# HSDL2 – SCP2 domain-containing protein in Gallus gallus

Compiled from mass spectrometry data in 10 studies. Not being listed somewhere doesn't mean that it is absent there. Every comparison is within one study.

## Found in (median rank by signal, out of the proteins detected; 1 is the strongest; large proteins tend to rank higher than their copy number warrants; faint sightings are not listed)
• liver; #240 of 3300 (2 studies, 230 to 260)
• midbrain; #470 of 5800 (1 study)
• chondrogenic micromass culture; #550 of 5900 (1 study)
• bursa of Fabricius (Gallus gallus with Reticuloendotheliosis virus); #1000 of 5600 (1 study)
• brain; #1300 of 6300 (1 study)
• embryonic fibroblasts; #880 of 2300 (1 study)
• DT40 cells; #1600 of 5100 (2 studies, 1200 to 1900)

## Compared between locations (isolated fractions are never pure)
• migrasomes (trypsin) vs cell body [Gallus gallus embryo cells]: 2.2x higher (n=2)